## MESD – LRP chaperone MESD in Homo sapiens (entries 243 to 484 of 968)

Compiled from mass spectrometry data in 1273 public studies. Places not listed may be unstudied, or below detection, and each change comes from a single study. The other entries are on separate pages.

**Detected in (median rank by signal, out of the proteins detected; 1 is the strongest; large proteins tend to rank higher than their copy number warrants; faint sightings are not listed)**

AMO-1 cells [rank 1000 of 3900 (2 studies, 950 to 1100)]
ME-1 cells [rank 1300 of 5800 (1 study)]
U2OS cells [rank 1200 of 5400 (17 studies, middle half 930 to 1400)]
LS1034 cells [rank 1500 of 7900 (1 study)]
iPSC-derived cardiac cells [rank 1400 of 6800 (1 study)]
testicular peritubular cells [rank 850 of 2600 (2 studies, 740 to 960)]
peripheral blood AML blasts [rank 1200 of 5500 (1 study)]
ML-2 cells [rank 1300 of 5800 (1 study)]
dermal lymphatic endothelial cells [rank 1100 of 4600 (1 study)]
peripheral blood leukemia cells [rank 1300 of 5600 (3 studies, 1200 to 1400)]
Capan-2 cells [rank 830 of 2400 (3 studies, 720 to 940)]
brain microvascular endothelial cells [rank 1200 of 5300 (3 studies, 930 to 1500)]
stem cell-derived cerebral organoids [rank 1300 of 5600 (1 study)]
iPSC-derived myoblasts [rank 1300 of 5700 (1 study)]
CD8+ T cell clones [rank 900 of 2800 (1 study)]
CD34+ bone marrow cells [rank 1100 of 4100 (1 study)]
HFFF2 cells [rank 1400 of 6700 (1 study)]
skin fibroblasts [rank 1100 of 4300 (8 studies, middle half 850 to 1300)]
mature monocyte-derived dendritic cells [rank 1000 of 3800 (1 study)]
U251 cells [rank 1300 of 5400 (3 studies, 1000 to 1500)]
bronchial epithelial cells (Homo sapiens with Severe acute respiratory syndrome coronavirus 2) [rank 1300 of 5400 (1 study)]
meibomian gland carcinoma cells [rank 1000 of 3800 (1 study)]
HT-29 cells [rank 1400 of 7100 (6 studies, 1400 to 1900)]
RCC4 cells [rank 1400 of 6300 (1 study)]
HEK293 cells [rank 1300 of 5900 (48 studies, middle half 1100 to 1600)]
gingival fibroblasts (Homo sapiens with Human alphaherpesvirus 1) [rank 1200 of 5200 (1 study)]
bone marrow mesenchymal stem cells [rank 1300 of 5500 (2 studies, 1100 to 1500)]
THP-1 macrophages [rank 1200 of 4800 (9 studies, middle half 560 to 1600)]
KYSE-270 cells [rank 1600 of 8300 (1 study)]
MM.1S cells [rank 1300 of 5600 (8 studies, middle half 1000 to 1700)]
iPSC-derived cardiomyocytes [rank 1200 of 4600 (8 studies, middle half 1000 to 1300)]
lung tumor [rank 1300 of 5700 (4 studies, 1100 to 1500)]
C3A cells [rank 1000 of 3400 (1 study)]
H460 cells [rank 1200 of 4800 (2 studies, 1100 to 1300)]
breast cell lines [rank 840 of 2300 (1 study)]
bronchial epithelial cells [rank 1200 of 4600 (2 studies, 1100 to 1200)]
Jurkat cells [rank 1400 of 6500 (15 studies, middle half 1200 to 1700)]
mature monocyte-derived dendritic cells (Homo sapiens with human herpesvirus 1) [rank 1100 of 3800 (1 study)]
SK-N-SH cells (Homo sapiens with Severe acute respiratory syndrome coronavirus 2) [rank 1200 of 4600 (1 study)]
A375 cells [rank 1300 of 5800 (15 studies, middle half 1300 to 1700)]
primary hepatocytes [rank 1200 of 4900 (3 studies, 1100 to 1500)]
MCF7 and T47D cells [rank 1500 of 7400 (1 study)]
Caco-2 cells (Homo sapiens with Severe acute respiratory syndrome coronavirus 2) [rank 1200 of 5100 (4 studies, 870 to 1600)]
epidermis of skin equivalent [rank 1100 of 3700 (1 study)]
intestinal organoid monolayers (Homo sapiens with microbial community) [rank 1400 of 6300 (1 study)]
HGEK-16 gingival keratinocytes (Homo sapiens with Aggregatibacter actinomycetemcomitans) [rank 1000 of 3300 (1 study)]
HL-60 cells [rank 1300 of 5400 (5 studies, 560 to 2700)]
OVSAHO cells [rank 1200 of 5000 (1 study)]
macrophages [rank 1100 of 3600 (2 studies, 580 to 1600)]
A549 cells (Homo sapiens with Severe acute respiratory syndrome coronavirus 2) [rank 1100 of 4100 (4 studies, 550 to 1400)]
oocytes [rank 780 of 1900 (1 study)]
BT-549 cells [rank 1400 of 5900 (4 studies, 1200 to 1700)]
ABC-1 cells [rank 1000 of 3300 (1 study)]
OECM-1 cells [rank 1500 of 6700 (1 study)]
subcutaneous adipose tissue [rank 1100 of 3600 (2 studies, 930 to 1200)]
glioma stem cells [rank 1700 of 8500 (2 studies, 1200 to 2200)]
SCC61 cells [rank 1000 of 3300 (1 study)]
liver metastasis [rank 1500 of 7000 (1 study)]
SKOV3-IP1 cells [rank 1400 of 6300 (1 study)]
pancreatic stroma [rank 1300 of 5300 (1 study)]
coronary artery endothelial cells [rank 1100 of 3900 (4 studies, 770 to 1700)]
Ramos cells [rank 1300 of 5500 (4 studies, 920 to 1700)]
meningioma [rank 840 of 2100 (1 study)]
HEK293 Flp-In cells [rank 1700 of 8400 (1 study)]
iPSC-derived neuronal cells [rank 1600 of 7600 (1 study)]
HUVEC [rank 1400 of 6300 (6 studies, 890 to 2400)]
iPSC-derived podocytes [rank 1100 of 3400 (1 study)]
SET-2 cells [rank 1400 of 5900 (1 study)]
MOLM-13 cells [rank 1400 of 5800 (3 studies, 670 to 1800)]
KMS-34 cells [rank 1300 of 4700 (1 study)]
Tig120 fibroblasts [rank 1100 of 3500 (1 study)]
LN-18 cells [rank 870 of 2300 (1 study)]
Huh7 xenograft tumor (Homo sapiens with Mus musculus) [rank 1200 of 4400 (1 study)]
bladder cancer cell lines [rank 1300 of 4900 (1 study)]
SQ20B cells [rank 1000 of 3200 (1 study)]
pancreas [rank 1100 of 3600 (6 studies, 540 to 1400)]
hESC-derived organoids [rank 1600 of 7200 (1 study)]
U-87 MG cells [rank 1300 of 5200 (4 studies, 1200 to 1500)]
HFFF-TERT fibroblasts [rank 1500 of 6900 (2 studies, 1300 to 1800)]
SUM159PT cells [rank 1400 of 5600 (6 studies, 930 to 2400)]
fibroblastic foci [rank 970 of 2700 (1 study)]
THP-1 cells [rank 1300 of 4800 (17 studies, middle half 1100 to 1600)]
143B cells [rank 1300 of 4500 (1 study)]
HLE-B3 cells [rank 1300 of 4600 (1 study)]
KGN cells [rank 1200 of 4100 (3 studies, 1100 to 1400)]
enteroids [rank 1500 of 6300 (1 study)]
CD4+CCR6+ T cells [rank 1300 of 5000 (1 study)]
Huh-7 Lunet cells [rank 980 of 2700 (1 study)]
KG-1a cells [rank 1500 of 6000 (1 study)]
HFFF-TERT fibroblasts (Homo sapiens with Vaccinia virus) [rank 1600 of 6900 (2 studies, 1300 to 1800)]
MDA-MB-231-LM2 cells [rank 1400 of 5600 (1 study)]
RD cells [rank 1700 of 7700 (2 studies, 1600 to 1700)]
mammary xenograft tumor (Homo sapiens with Mus musculus) [rank 1700 of 8100 (1 study)]
carotid artery [rank 880 of 2200 (1 study)]
HPNE cells [rank 1300 of 4900 (1 study)]
Huh7 cells (Homo sapiens with Dengue virus) [rank 810 of 1800 (1 study)]
kidney tubular epithelial cells [rank 1800 of 9200 (1 study)]
MM6 cells [rank 1500 of 5900 (1 study)]
SeAx cells [rank 1100 of 3500 (1 study)]
pancreatic cancer cell lines [rank 1100 of 3500 (1 study)]
OVCAR-3 cells [rank 1800 of 8700 (2 studies, 1100 to 2400)]
Flp-In 293 cells [rank 1700 of 7700 (1 study)]
EBC-1 cells [rank 1400 of 5000 (2 studies, 960 to 1700)]
SK-N-BE(2) cells [rank 1600 of 6600 (2 studies, 1200 to 1900)]
T47D cells [rank 1300 of 4300 (8 studies, middle half 1200 to 1500)]
ovarian tumor [rank 1600 of 7300 (3 studies, 950 to 1700)]
KM12 cells [rank 1400 of 5500 (2 studies, 1300 to 1600)]
HMEC-1 cells [rank 1100 of 3300 (1 study)]
pluripotent stem cell-derived neurons [rank 1200 of 4100 (1 study)]
ileum [rank 1200 of 3500 (1 study)]
memory T cells [rank 1400 of 5500 (1 study)]
activated CD4+ T cells [rank 1100 of 3400 (1 study)]
HMy2.C1R cells [rank 1700 of 7700 (1 study)]
HSMM-C3 cells [rank 1300 of 4100 (1 study)]
bronchoalveolar lavage fluid [rank 870 of 2000 (1 study)]
nasal secretions [rank 730 of 1400 (1 study)]
Hs 578T cells [rank 1500 of 5600 (2 studies, 1400 to 1500)]
HEK293T cells [rank 1400 of 5500 (42 studies, middle half 1100 to 1900)]
CD8+ CAR-T cells [rank 1600 of 6400 (1 study)]
MRC-5 cells [rank 1400 of 4700 (2 studies, 1100 to 1600)]
liver sinusoidal endothelial cells [rank 1600 of 6800 (1 study)]
pancreatic β-like cell spheroids [rank 960 of 2400 (1 study)]
lymph node perfusate [rank 760 of 1500 (1 study)]
embryonic stem cells [rank 1700 of 7100 (6 studies, 1200 to 2000)]
LNCaP cells [rank 1500 of 6000 (7 studies, 1200 to 3500)]
CFPAC-1 cells [rank 930 of 2200 (2 studies, 880 to 980)]
iPSC-derived cortical neurons [rank 1500 of 5500 (2 studies, 1400 to 1600)]
H1299 cells [rank 1500 of 5700 (2 studies, 1300 to 1700)]
DU145 cells [rank 1600 of 6200 (2 studies, 760 to 2400)]
trophectoderm stem cells [rank 1100 of 3000 (1 study)]
MNT-1 cells [rank 1500 of 5800 (2 studies, 1200 to 1900)]
T-REx-293 cells [rank 1700 of 7100 (2 studies, 1600 to 1700)]
hepatic progenitor cells [rank 1200 of 3400 (1 study)]
T24 cells [rank 1500 of 5700 (3 studies, 1400 to 1700)]
trophectoderm-like cells [rank 1900 of 8600 (1 study)]
H441 cells [rank 1800 of 7600 (3 studies, 800 to 1800)]
hTERT RPE-1 cells [rank 1700 of 7100 (3 studies, 1300 to 1900)]
olfactory mucosa [rank 1200 of 3300 (1 study)]
lung [rank 1400 of 4700 (7 studies, 940 to 1800)]
melanoma tumor [rank 1100 of 2700 (1 study)]
MelJuSo cells [rank 1400 of 5000 (2 studies, 1200 to 1700)]
jejunal enteroids [rank 1700 of 6700 (1 study)]
proximal tubular epithelial cells [rank 1600 of 6400 (1 study)]
RMG-1 cells [rank 1000 of 2500 (1 study)]
Kasumi-1 cells [rank 1400 of 4500 (3 studies, 1100 to 1900)]
blood platelets [rank 1000 of 2600 (4 studies, 720 to 2700)]
intracellular in epithelial cells (Pseudomonas aeruginosa with Homo sapiens) [rank 1300 of 4200 (1 study)]
MRC-5 cells (Homo sapiens with Simian adenovirus Y25 with Severe acute respiratory syndrome coronavirus 2) [rank 1600 of 5900 (1 study)]
PC-3 cells [rank 1600 of 5800 (10 studies, middle half 1300 to 2000)]
hematopoietic stem cells [rank 1200 of 3500 (1 study)]
K029A cells [rank 1700 of 6600 (1 study)]
HGEK-16 gingival keratinocytes (Homo sapiens with Aggregatibacter aphrophilus with Aggregatibacter actinomycetemcomitans) [rank 1200 of 3300 (1 study)]
neural stem cell spheroids [rank 1100 of 2600 (1 study)]
hepatocytes [rank 1200 of 3500 (7 studies, 930 to 1500)]
SEM cells [rank 1900 of 8100 (1 study)]
vertebra [rank 1600 of 5700 (1 study)]
BT-20 cells [rank 1600 of 6000 (2 studies, 1300 to 2000)]
iPSC-derived retinal pigment epithelium [rank 1800 of 7600 (1 study)]
HGEK-16 gingival keratinocytes [rank 1200 of 3100 (1 study)]
HaCaT cells [rank 1300 of 3900 (7 studies, 730 to 2600)]
K562 cells [rank 1600 of 6000 (22 studies, middle half 1300 to 2100)]
keratinocytes [rank 1300 of 4100 (6 studies, 920 to 2500)]
bone marrow leukemic blasts [rank 970 of 2200 (1 study)]
N/TERT keratinocytes [rank 1400 of 4700 (1 study)]
A-498 cells [rank 1500 of 5300 (2 studies, 1300 to 1700)]
HCT116 cells [rank 1500 of 5300 (33 studies, middle half 1100 to 1800)]
brown adipocytes [rank 1200 of 3100 (1 study)]
SW480 cells [rank 1700 of 6700 (8 studies, middle half 1400 to 1800)]
lung adenocarcinoma cells [rank 1800 of 7100 (2 studies, 1200 to 2400)]
A549 cells (Homo sapiens with Human adenovirus C serotype 5) [rank 1600 of 5600 (1 study)]
placenta barrier model [rank 1800 of 7000 (1 study)]
pleura [rank 1600 of 5500 (1 study)]
SK-MEL-147 cells [rank 1900 of 8000 (1 study)]
22Rv1 cells [rank 1500 of 5200 (7 studies, 1000 to 2400)]
CHLA-266 cells [rank 1100 of 2700 (1 study)]
HGEK-16 gingival keratinocytes (Homo sapiens with Aggregatibacter aphrophilus) [rank 1200 of 3300 (1 study)]
THP-1 cells (Homo sapiens with Semliki Forest virus) [rank 1500 of 4900 (1 study)]
induced regulatory T cells [rank 1300 of 3500 (1 study)]
SH-SY5Y cells [rank 1800 of 7300 (14 studies, middle half 1400 to 2200)]
SD-1 cells [rank 1600 of 5700 (1 study)]
RPE1 cells [rank 1300 of 3800 (4 studies, 1200 to 1400)]
NCI-H1975 cells [rank 1600 of 5500 (2 studies)]
HFFF-TERT fibroblasts (Homo sapiens with human cytomegalovirus) [rank 1600 of 5800 (1 study)]
cultured adipocytes [rank 1700 of 6000 (1 study)]
SK-N-SH cells [rank 1200 of 3300 (1 study)]
NB4 cells [rank 1500 of 4900 (2 studies, 1200 to 1800)]
MCF10A cells [rank 1400 of 4500 (10 studies, middle half 1100 to 1600)]
H1792 cells [rank 1200 of 2900 (1 study)]
breast [rank 1600 of 5900 (3 studies, 1400 to 3300)]
GSC456 glioblastoma stem cells [rank 1800 of 7000 (1 study)]
MD55A3 cells [rank 1900 of 7700 (1 study)]
olfactory bulb [rank 1200 of 3300 (1 study)]
ventricular zone [rank 1100 of 2600 (1 study)]
LN-229 cells [rank 1200 of 2900 (1 study)]
kidney [rank 1400 of 3900 (5 studies, 1200 to 2900)]
iPSC-derived neural stem cells (Homo sapiens with Zika virus) [rank 840 of 1500 (1 study)]
HBEC3-KT cells [rank 1500 of 4600 (1 study)]
pelvis [rank 1600 of 5400 (1 study)]
skull [rank 1600 of 5100 (1 study)]
GP2d cells [rank 1700 of 6200 (1 study)]
honeycomb cyst airway [rank 1300 of 3500 (1 study)]
Mast97 cells [rank 2000 of 8700 (1 study)]
kidney organoids [rank 1400 of 3800 (2 studies, 1300 to 1400)]
T cells [rank 1300 of 3700 (7 studies, 780 to 1600)]
Expi293F cells [rank 1300 of 3400 (1 study)]
BJ-5ta cells [rank 1800 of 6400 (1 study)]
SK-N-SH cells (Homo sapiens with Japanese encephalitis virus) [rank 1200 of 3200 (1 study)]
MDA-MB-231 cells [rank 1500 of 4700 (35 studies, middle half 1200 to 1800)]
ChiPS4 cells [rank 1400 of 3900 (1 study)]
Mono-Mac-6 cells [rank 1700 of 6000 (1 study)]
BPH1 cells [rank 880 of 1600 (1 study)]
LUHMES cells [rank 1500 of 4700 (2 studies, 1200 to 1800)]
U1 cells (Homo sapiens with Human immunodeficiency virus 1) [rank 1800 of 6400 (1 study)]
endothelial colony forming cells [rank 2000 of 8300 (1 study)]
B cells [rank 1500 of 4400 (2 studies, 1300 to 1600)]
SW620 cells [rank 1800 of 6700 (4 studies, 870 to 2000)]
SW1990 cells [rank 1900 of 7000 (1 study)]
Panc 10.05 cells [rank 1600 of 5500 (1 study)]
cultured breast cell line [rank 1900 of 6900 (1 study)]
jejunal enterocytes [rank 1700 of 6200 (1 study)]
head and neck squamous cell carcinoma tumor [rank 2100 of 9200 (1 study)]
aortic endothelial cells [rank 1700 of 6100 (2 studies, 1000 to 2500)]
glioblastoma cells [rank 1300 of 3600 (5 studies, 730 to 1900)]
NCI-H929 cells [rank 2100 of 8500 (1 study)]
ovarian clear cell carcinoma cells [rank 1700 of 6100 (1 study)]
A375R cells [rank 1700 of 5600 (1 study)]
CD4+ T cells [rank 2000 of 7700 (3 studies, 1300 to 2300)]
MEL202 R625G-DEG cells [rank 2000 of 7900 (1 study)]
LS174T cells [rank 1500 of 4700 (2 studies, 1300 to 1800)]
HD-MB03 cells [rank 1500 of 4300 (2 studies, 830 to 2100)]
PSN1 cells [rank 2100 of 8900 (1 study)]
iPSC-derived neurons [rank 1800 of 6800 (6 studies, 790 to 2900)]
myotubes [rank 1400 of 3700 (2 studies, 1200 to 1600)]
NCI-H2030 cells [rank 1700 of 5600 (2 studies, 1600 to 1800)]
KG-1 cells [rank 1800 of 6000 (1 study)]
Panc-1 cells [rank 1700 of 5900 (7 studies, 480 to 2900)]
EGI-1 cells [rank 1700 of 5800 (1 study)]
dorsolateral prefrontal cortex [rank 1200 of 2800 (1 study)]
SK-HEP-1 cells [rank 1400 of 3600 (1 study)]
liver [rank 1600 of 4700 (19 studies, middle half 1200 to 1700)]
PEER cells [rank 1300 of 3400 (1 study)]
MDA-MB-415 cells [rank 1400 of 4000 (1 study)]